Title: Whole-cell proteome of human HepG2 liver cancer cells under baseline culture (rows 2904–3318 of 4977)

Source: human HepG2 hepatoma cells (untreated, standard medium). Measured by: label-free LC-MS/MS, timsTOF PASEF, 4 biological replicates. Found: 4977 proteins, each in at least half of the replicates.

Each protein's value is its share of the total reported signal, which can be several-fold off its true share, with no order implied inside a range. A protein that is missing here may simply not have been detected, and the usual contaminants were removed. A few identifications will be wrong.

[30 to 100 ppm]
Alanine--tRNA ligase, mitochondrial (AARS2); ATP-binding cassette sub-family F member 2 (ABCF2); Abl interactor 2 (ABI2); Costars family protein ABRACL (ABRACL); Lysosomal acid phosphatase (ACP2); Gamma-adducin (ADD3); 1-acyl-sn-glycerol-3-phosphate acyltransferase alpha (AGPAT1); S-adenosylhomocysteine hydrolase-like protein 1 (AHCYL1); A-kinase anchor protein 8 (AKAP8); AP-1 complex subunit gamma-1 (AP1G1); AP-1 complex subunit gamma-like 2 (AP1G2); Rho guanine nucleotide exchange factor 7 (ARHGEF7); E3 ubiquitin-protein ligase ARIH1 (ARIH1); Armadillo repeat-containing X-linked protein 3 (ARMCX3); ATPase family AAA domain-containing protein 2B (ATAD2B); Breast cancer anti-estrogen resistance protein 1 (BCAR1); 2-oxoisovalerate dehydrogenase subunit alpha, mitochondrial (BCKDHA); Dual E2 ubiquitin-conjugating enzyme/E3 ubiquitin-protein ligase BIRC6 (BIRC6); Serine hydrolase BPHL (BPHL); UPF0696 protein C11orf68 (C11orf68); Ashwin (C2orf49); Coiled-coil domain-containing protein 97 (CCDC97); Vacuolar fusion protein CCZ1 homolog (CCZ1).
Centrosomal protein of 152 kDa (CEP152); Clusterin (CLU); Citramalyl-CoA lyase, mitochondrial (CLYBL); Metal transporter CNNM3 (CNNM3); CCR4-NOT transcription complex subunit 9 (CNOT9); Cytochrome c oxidase assembly factor 7 (COA7); Conserved oligomeric Golgi complex subunit 4 (COG4); Conserved oligomeric Golgi complex subunit 5 (COG5); COMM domain-containing protein 4 (COMMD4); Atypical kinase COQ8A, mitochondrial (COQ8A); Coronin-1A (CORO1A); Cytochrome c oxidase subunit 7C, mitochondrial (COX7C); Cullin-4B (CUL4B); Homeobox protein cut-like 1 (CUX1); DDB1- and CUL4-associated factor 7 (DCAF7); Doublecortin domain-containing protein 2 (DCDC2); Peroxisomal 2,4-dienoyl-CoA reductase [(3E)-enoyl-CoA-producing] (DECR2); Deoxyhypusine synthase (DHPS); Mitochondrial import inner membrane translocase subunit TIM14 (DNAJC19); Selenocysteine-specific elongation factor (EEFSEC); Elongator complex protein 3 (ELP3); Beta-enolase (ENO3); EPM2A-interacting protein 1 (EPM2AIP1).
Receptor tyrosine-protein kinase erbB-2 (ERBB2); Endoplasmic reticulum-Golgi intermediate compartment protein 1 (ERGIC1); Endoplasmic reticulum lectin 1 (ERLEC1); Exocyst complex component 8 (EXOC8); Oxaloacetate tautomerase FAHD2A, mitochondrial (FAHD2A); Lysosomal acid glucosylceramidase (GBA1); Glutamine--fructose-6-phosphate aminotransferase [isomerizing] 2 (GFPT2); Golgi apparatus protein 1 (GLG1); Glomulin (GLMN); GRIP1-associated protein 1 (GRIPAP1); Gasdermin-D (GSDMD); Transcription initiation factor IIA subunit 1 (GTF2A1); 5-taurinomethyluridine-[tRNA] synthase subunit GTPB3, mitochondrial (GTPBP3); Translation factor GUF1, mitochondrial (GUF1); 3-hydroxyanthranilate 3,4-dioxygenase (HAAO); Haloacid dehalogenase-like hydrolase domain-containing protein 3 (HDHD3); (3R)-3-hydroxyacyl-CoA dehydrogenase (HSD17B8); Integrator complex subunit 12 (INTS12); Iron-sulfur cluster assembly 2 homolog, mitochondrial (ISCA2); Ubiquitin-like protein ISG15 (ISG15); Pre-mRNA-splicing factor ISY1 homolog (ISY1); Inositol-3-phosphate synthase 1 (ISYNA1); Histone acetyltransferase KAT7 (KAT7).
Krueppel-like factor 16 (KLF16); Laminin subunit beta-2 (LAMB2); Leucine--tRNA ligase, mitochondrial (LARS2); Galectin-related protein (LGALSL); Phospholysine phosphohistidine inorganic pyrophosphate phosphatase (LHPP); Lck-interacting transmembrane adapter 1 (LIME1); Dolichyl-diphosphooligosaccharide--protein glycosyltransferase subunit MAGT1 (MAGT1); Microtubule-associated protein 1B (MAP1B); Melanoma inhibitory activity protein 2 (MIA2); Molybdenum cofactor sulfurase (MOCOS); Large ribosomal subunit protein uL22m (MRPL22); Small ribosomal subunit protein bS21m (MRPS21); Small ribosomal subunit protein mS26 (MRPS26); Matrix-remodeling-associated protein 7 (MXRA7); NADH dehydrogenase [ubiquinone] 1 alpha subcomplex subunit 11 (NDUFA11); NADH dehydrogenase [ubiquinone] 1 alpha subcomplex assembly factor 4 (NDUFAF4); NFATC2-interacting protein (NFATC2IP); Nucleolar protein 16 (NOP16); Ribosome biogenesis protein NSA2 homolog (NSA2); NudC domain-containing protein 3 (NUDCD3); Nuclear pore membrane glycoprotein 210 (NUP210); Obscurin (OBSCN); Obscurin-like protein 1 (OBSL1).
Esterase OVCA2 (OVCA2); Mitochondrial inner membrane protein OXA1L (OXA1L); 5'-3' exonuclease PLD3 (PLD3); DNA-directed RNA polymerase II subunit RPB4 (POLR2D); DNA-directed RNA polymerase II subunit RPB11-a (POLR2J); Phosphopantothenate--cysteine ligase (PPCS); cAMP-dependent protein kinase type I-beta regulatory subunit (PRKAR1B); E3 ubiquitin-protein ligase RBBP6 (RBBP6); RNA 3'-terminal phosphate cyclase-like protein (RCL1); Retinol dehydrogenase 14 (RDH14); Receptor expression-enhancing protein 6 (REEP6); Ribonuclease T2 (RNASET2); E3 ubiquitin-protein ligase RNF113A (RNF113A); Ribosomal RNA processing protein 1 homolog A (RRP1); Solute carrier family 12 member 4 (SLC12A4); STE20-like serine/threonine-protein kinase (SLK); Synaptosomal-associated protein 29 (SNAP29); Beta-2-syntrophin (SNTB2); Vinexin (SORBS3); Steroid receptor RNA activator 1 (SRA1); Signal transducing adapter molecule 2 (STAM2); StAR-related lipid transfer protein 7, mitochondrial (STARD7); Striatin (STRN).
Syntaxin-8 (STX8); Transforming acidic coiled-coil-containing protein 1 (TACC1); Transforming acidic coiled-coil-containing protein 2 (TACC2); Transcription initiation factor TFIID subunit 10 (TAF10); TBC1 domain family member 17 (TBC1D17); Tyrosyl-DNA phosphodiesterase 2 (TDP2); THO complex subunit 6 (THOC6); Thiamine-triphosphatase (THTPA); Thyroid receptor-interacting protein 11 (TRIP11); Transformation/transcription domain-associated protein (TRRAP); Ubiquitin conjugation factor E4 A (UBE4A); E3 ubiquitin-protein ligase UBR5 (UBR5); U3 small nucleolar RNA-associated protein 18 homolog (UTP18); Small subunit processome component 20 homolog (UTP20); Valine--tRNA ligase, mitochondrial (VARS2); Vacuolar protein sorting-associated protein 37B (VPS37B); Vesicle transport through interaction with t-SNAREs homolog 1A (VTI1A); Putative WAS protein family homolog 3 (WASH3P); WASH complex subunit 2A (WASHC2A); pre-mRNA 3' end processing protein WDR33 (WDR33); WD repeat-containing protein 75 (WDR75); WD repeat-containing protein 82 (WDR82); Telomerase Cajal body protein 1 (WRAP53).
Pre-mRNA-splicing factor SYF1 (XAB2); Xaa-Pro aminopeptidase 3 (XPNPEP3); Tyrosine-protein kinase Yes (YES1); E3 ubiquitin-protein ligase ZFP91 (ZFP91); Zinc finger protein-like 1 (ZFPL1); Zinc finger Ran-binding domain-containing protein 2 (ZRANB2).

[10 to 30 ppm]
Alpha-1B-glycoprotein (A1BG); AP2-associated protein kinase 1 (AAK1); ATP-binding cassette sub-family B member 6 (ABCB6); Isobutyryl-CoA dehydrogenase, mitochondrial (ACAD8); Actin-related protein 10 (ACTR10); A disintegrin and metalloproteinase with thrombospondin motifs 20 (ADAMTS20); Aftiphilin (AFTPH); Aldo-keto reductase family 1 member C4 (AKR1C4); Aldo-keto reductase family 1 member D1 (AKR1D1); Proline-rich AKT1 substrate 1 (AKT1S1).
RNA demethylase ALKBH5 (ALKBH5); N-acetylglucosamine-6-phosphate deacetylase (AMDHD2); ADP-ribosylation factor GTPase-activating protein 3 (ARFGAP3); Rho GTPase-activating protein 35 (ARHGAP35); Rho guanine nucleotide exchange factor 10-like protein (ARHGEF10L); ADP-ribosylation factor-like protein 2 (ARL2); Armadillo repeat-containing X-linked protein 4 (ARMCX4); Beta-arrestin-2 (ARRB2); Probable bifunctional dTTP/UTP pyrophosphatase/methyltransferase protein (ASMTL); Endoplasmic reticulum transmembrane helix translocase (ATP13A1).
Potassium-transporting ATPase alpha chain 1 (ATP4A); Renin receptor (ATP6AP2); BRISC and BRCA1-A complex member 2 (BABAM2); BAR/IMD domain-containing adapter protein 2 (BAIAP2); BET1 homolog (BET1); Biogenesis of lysosome-related organelles complex 1 subunit 2 (BLOC1S2); Biogenesis of lysosome-related organelles complex 1 subunit 3 (BLOC1S3); Ribosome biogenesis protein BMS1 homolog (BMS1); Uncharacterized protein C1orf226 (C1orf226); UPF0690 protein C1orf52 (C1orf52).
UPF0489 protein C5orf22 (C5orf22); Calpain-2 catalytic subunit (CAPN2); E3 ubiquitin-protein ligase CBL (CBL); Coiled-coil domain-containing protein 137 (CCDC137); Translation initiation factor eIF2 assembly protein (CDC123); Mitochondrial tRNA methylthiotransferase CDK5RAP1 (CDK5RAP1); Centrosomal protein of 131 kDa (CEP131); Chromodomain-helicase-DNA-binding protein 4 (CHD4); CLK4-associating serine/arginine rich protein (CLASRP); Chloride channel CLIC-like protein 1 (CLCC1).
Calmegin (CLGN); CCR4-NOT transcription complex subunit 1 (CNOT1); Cytochrome c oxidase assembly factor 6 homolog (COA6); Conserved oligomeric Golgi complex subunit 8 (COG8); Carboxypeptidase N subunit 2 (CPN2); Carboxypeptidase Q (CPQ); Carbamoyl-phosphate synthase [ammonia], mitochondrial (CPS1); Beta/gamma crystallin domain-containing protein 1 (CRYBG1); RNA polymerase II subunit A C-terminal domain phosphatase (CTDP1); Beta-catenin-interacting protein 1 (CTNNBIP1).
Cullin-7 (CUL7); CWF19-like protein 1 (CWF19L1); D-2-hydroxyglutarate dehydrogenase, mitochondrial (D2HGDH); Dolichyl-diphosphooligosaccharide--protein glycosyltransferase subunit DAD1 (DAD1); Deoxycytidine kinase (DCK); Dynactin subunit 6 (DCTN6); ATP-dependent RNA helicase DDX19B (DDX19B); Probable ATP-dependent RNA helicase DDX56 (DDX56); Dynein axonemal assembly factor 10 (DNAAF10); DnaJ homolog subfamily B member 12 (DNAJB12).
DnaJ homolog subfamily C member 11 (DNAJC11); Diphthine methyl ester synthase (DPH5); Dual specificity protein phosphatase 12 (DUSP12); Eukaryotic elongation factor 2 kinase (EEF2K); Elongation factor-like GTPase 1 (EFL1); Eukaryotic translation initiation factor 1A, Y-chromosomal (EIF1AY); Eukaryotic translation initiation factor 1b (EIF1B); Translation initiation factor eIF2B subunit epsilon (EIF2B5); Eukaryotic translation initiation factor 2D (EIF2D); Endoplasmic reticulum metallopeptidase 1 (ERMP1).
40-kDa huntingtin-associated protein (F8A1); FAS-associated death domain protein (FADD); Acyl-CoA (8-3)-desaturase (FADS1); FAS-associated factor 1 (FAF1); Fas apoptotic inhibitory molecule 1 (FAIM); Constitutive coactivator of PPAR-gamma-like protein 1 (FAM120A); Protein FAM3C (FAM3C); Protocadherin Fat 1 (FAT1); Four and a half LIM domains protein 2 (FHL2); Mitochondrial fission 1 protein (FIS1).
Formin-binding protein 1-like (FNBP1L); Protein farnesyltransferase subunit beta (FNTB); Plasma alpha-L-fucosidase (FUCA2); Glutamyl-tRNA(Gln) amidotransferase subunit B, mitochondrial (GATB); Grancalcin (GCA); 2-amino-3-ketobutyrate coenzyme A ligase, mitochondrial (GCAT); GRIP and coiled-coil domain-containing protein 1 (GCC1); Intron Large complex component GCFC2 (GCFC2); Gem-associated protein 8 (GEMIN8); Glycolipid transfer protein (GLTP).
Cytokine-like nuclear factor N-PAC (GLYR1); Guanine nucleotide-binding protein G(I)/G(S)/G(O) subunit gamma-4 (GNG4); Nucleolar GTP-binding protein 2 (GNL2); Protein GOLM2 (GOLM2); Glycogen synthase kinase-3 beta (GSK3B); Glutathione S-transferase Mu 2 (GSTM2); Transcription initiation factor IIB (GTF2B); General transcription factor II-I repeat domain-containing protein 2A (GTF2IRD2); GTP-binding protein 1 (GTPBP1); Histone H2AX (H2AX).
HEAT repeat-containing protein 1 (HEATR1); HIRA-interacting protein 3 (HIRIP3); Hepatocyte nuclear factor 1-alpha (HNF1A); Protein Hook homolog 3 (HOOK3); Putative heat shock protein HSP 90-alpha A4 (HSP90AA4P); Integrator complex subunit 3 (INTS3); Integrin alpha-1 (ITGA1); Inositol-tetrakisphosphate 1-kinase (ITPK1); Histone acetyltransferase KAT8 (KAT8); Lysine-specific demethylase 3B (KDM3B).
Uncharacterized protein KIAA1143 (KIAA1143); Uncharacterized protein KIAA2013 (KIAA2013); Kinesin-like protein KIF13B (KIF13B); Kinesin-like protein KIF2A (KIF2A); DNA/RNA-binding protein KIN17 (KIN); Protein KRI1 homolog (KRI1); Lysosome-associated membrane glycoprotein 2 (LAMP2); Ragulator complex protein LAMTOR5 (LAMTOR5); LanC-like protein 2 (LANCL2); La-related protein 7 (LARP7).
Leucine carboxyl methyltransferase 1 (LCMT1); E3 ubiquitin-protein ligase LRSAM1 (LRSAM1); ADP-ribose glycohydrolase MACROD1 (MACROD1); m-AAA protease-interacting protein 1, mitochondrial (MAIP1); Dual specificity mitogen-activated protein kinase kinase 1 (MAP2K1); Mediator of RNA polymerase II transcription subunit 11 (MED11); Mediator of RNA polymerase II transcription subunit 4 (MED4); N(6)-adenosine-methyltransferase non-catalytic subunit METTL14 (METTL14); Alpha-1,3-mannosyl-glycoprotein 2-beta-N-acetylglucosaminyltransferase (MGAT1); Calcium uptake protein 2, mitochondrial (MICU2).
Methylmalonic aciduria type A protein, mitochondrial (MMAA); Molybdopterin synthase catalytic subunit (MOCS2); Adenylyltransferase and sulfurtransferase MOCS3 (MOCS3); Mortality factor 4-like protein 2 (MORF4L2); Large ribosomal subunit protein bL20m (MRPL20); Small ribosomal subunit protein bS6m (MRPS6); Ribosome-recycling factor, mitochondrial (MRRF); Metastasis-associated protein MTA3 (MTA3); Myotubularin-related protein 12 (MTMR12); Myeloid-associated differentiation marker (MYADM).
Myeloid differentiation primary response protein MyD88 (MYD88); Myosin-9 (MYH9); N-alpha-acetyltransferase 25, NatB auxiliary subunit (NAA25); Alpha-N-acetylglucosaminidase (NAGLU); N-acetylglucosamine-1-phosphodiester alpha-N-acetylglucosaminidase (NAGPA); N-acylneuraminate-9-phosphatase (NANP); Nucleoporin NDC1 (NDC1); Nuclear distribution protein nudE-like 1 (NDEL1); NADH dehydrogenase [ubiquinone] flavoprotein 3, mitochondrial (NDUFV3); Na(+)/H(+) exchange regulatory cofactor NHE-RF2 (NHERF2).
60S ribosomal export protein NMD3 (NMD3); Nucleolar complex protein 4 homolog (NOC4L); Nucleolar protein 10 (NOL10); BOS complex subunit NOMO2 (NOMO2); NPC intracellular cholesterol transporter 1 (NPC1); Glucocorticoid receptor (NR3C1); GTPase NRas (NRAS); 5'(3')-deoxyribonucleotidase, cytosolic type (NT5C); Diphosphoinositol polyphosphate phosphohydrolase 1 (NUDT3); Oxysterol-binding protein-related protein 3 (OSBPL3).
Oxysterol-binding protein-related protein 8 (OSBPL8); Proteasomal ATPase-associated factor 1 (PAAF1); Pantothenate kinase 2, mitochondrial (PANK2); Sister chromatid cohesion protein PDS5 homolog B (PDS5B); Na(+)/H(+) exchange regulatory cofactor NHE-RF3 (PDZK1); Protein pelota homolog (PELO); ATP-dependent 6-phosphofructokinase, muscle type (PFKM); Phosphatase and actin regulator 4 (PHACTR4); Plakophilin-2 (PKP2); Xaa-Arg dipeptidase (PM20D2).
Phosphomevalonate kinase (PMVK); Probable thioesterase PNKD (PNKD); DNA polymerase alpha catalytic subunit (POLA1); DNA polymerase delta catalytic subunit (POLD1); DNA-directed RNA polymerase III subunit RPC1 (POLR3A); DNA-directed RNA polymerase III subunit RPC4 (POLR3D); Suppressor of SWI4 1 homolog (PPAN); Peptidyl-prolyl cis-trans isomerase E (PPIE); Protein phosphatase 1 regulatory subunit 12B (PPP1R12B); Serine/threonine-protein phosphatase 2A catalytic subunit beta isoform (PPP2CB).
Serine/threonine-protein phosphatase 2A 56 kDa regulatory subunit gamma isoform (PPP2R5C); Receptor-type tyrosine-protein phosphatase alpha (PTPRA); Pumilio homolog 3 (PUM3); Poliovirus receptor (PVR); Paxillin (PXN); Ras-related protein Rab-32 (RAB32); Rab GTPase-binding effector protein 2 (RABEP2); Rab9 effector protein with kelch motifs (RABEPK); Rab-like protein 3 (RABL3); RCC1-like G exchanging factor-like protein (RCC1L).
Retinol dehydrogenase 11 (RDH11); ATP-dependent DNA helicase Q1 (RECQL); DNA-binding protein REPIN1 (REPIN1); E3 ubiquitin-protein ligase RNF181 (RNF181); E3 ubiquitin-protein ligase BRE1A (RNF20); E3 ubiquitin-protein ligase RNF31 (RNF31); Ribosome production factor 2 homolog (RPF2); Ribosomal protein eL22-like (RPL22L1); Regulation of nuclear pre-mRNA domain-containing protein 1A (RPRD1A); Ribosomal protein S6 kinase alpha-2 (RPS6KA2).
RRP15-like protein (RRP15); Ribosomal RNA-processing protein 8 (RRP8); U3 small nucleolar RNA-interacting protein 2 (RRP9); RUN and FYVE domain-containing protein 1 (RUFY1); Secretory carrier-associated membrane protein 4 (SCAMP4); SCY1-like protein 2 (SCYL2); Syntenin-1 (SDCBP); Methanethiol oxidase (SELENBP1); Septin-6 (SEPTIN6); Septin-8 (SEPTIN8).
Serpin B9 (SERPINB9); Vesicle transport protein SFT2C (SFT2D3); Paired amphipathic helix protein Sin3a (SIN3A); SLAIN motif-containing protein 2 (SLAIN2); Reduced folate transporter (SLC19A1); Long-chain fatty acid transport protein 2 (SLC27A2); Long-chain fatty acid transport protein 4 (SLC27A4); Zinc transporter 7 (SLC30A7); Solute carrier family 35 member E1 (SLC35E1); Vacuolar-sorting protein SNF8 (SNF8).
U4/U6.U5 small nuclear ribonucleoprotein 27 kDa protein (SNRNP27); Sorting nexin-17 (SNX17); Sorting nexin-4 (SNX4); Cytospin-A (SPECC1L); Mitochondrial inner membrane m-AAA protease component paraplegin (SPG7); 28S rRNA (uridine-N(3))-methyltransferase (SPOUT1); SPRY domain-containing protein 4 (SPRYD4); Stabilin-2 (STAB2); Stromal interaction molecule 2 (STIM2); Sulfotransferase 1A2 (SULT1A2).
Transcription elongation factor SPT4 (SUPT4H1); Nesprin-2 (SYNE2); Antigen peptide transporter 1 (TAP1); Threonine--tRNA ligase, mitochondrial (TARS2); F-box-like/WD repeat-containing protein TBL1XR1 (TBL1XR1); Transducin beta-like protein 3 (TBL3); Alpha-globin transcription factor CP2 (TFCP2); TGF-beta receptor type-2 (TGFBR2); tRNA (guanine(6)-N(2))-methyltransferase THUMP3 (THUMPD3); Mitochondrial import inner membrane translocase subunit Tim10 (TIMM10).
Transmembrane emp24 domain-containing protein 4 (TMED4); Transmembrane protein 115 (TMEM115); Protein disulfide-isomerase TMX3 (TMX3); Thioredoxin-related transmembrane protein 4 (TMX4); Tumor necrosis factor receptor superfamily member 10B (TNFRSF10B); Trafficking protein particle complex subunit 3 (TRAPPC3); Trafficking protein particle complex subunit 4 (TRAPPC4); E3 ubiquitin-protein ligase TRIM32 (TRIM32); tRNA (guanine(27)-N(2))-dimethyltransferase (TRMT1L); Testis-specific Y-encoded-like protein 1 (TSPYL1).
Tetratricopeptide repeat protein 27 (TTC27); TELO2-interacting protein 1 homolog (TTI1); Ubiquitin-conjugating enzyme E2 T (UBE2T); Putative E3 ubiquitin-protein ligase UBR7 (UBR7); Cytochrome b-c1 complex subunit 9 (UQCR10); Ubiquitin carboxyl-terminal hydrolase 19 (USP19); Ubiquitin carboxyl-terminal hydrolase 8 (USP8); U3 small nucleolar RNA-associated protein 14 homolog A (UTP14A); Vacuolar protein-sorting-associated protein 25 (VPS25); Actin nucleation-promoting factor WASL (WASL).
WD repeat-containing protein 70 (WDR70); Exportin-4 (XPO4); Exportin-T (XPOT); DNA repair protein XRCC4 (XRCC4); Splicing factor YJU2 (YJU2); Threonylcarbamoyl-AMP synthase (YRDC); YTH domain-containing family protein 1 (YTHDF1); YTH domain-containing family protein 3 (YTHDF3); mRNA decay activator protein ZFP36L2 (ZFP36L2); Zinc finger protein 638 (ZNF638).
Zinc finger ZZ-type and EF-hand domain-containing protein 1 (ZZEF1).